Daphnia magna APZ42_032144 – Pollen-specific leucine-rich repeat

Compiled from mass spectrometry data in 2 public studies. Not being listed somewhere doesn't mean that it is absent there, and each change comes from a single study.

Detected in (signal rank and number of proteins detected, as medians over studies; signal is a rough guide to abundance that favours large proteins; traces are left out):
gut — rank 330 of 5000 (1 study)
whole body — rank 440 of 4400 (1 study)
whole organism — rank 1100 of 2300 (1 study)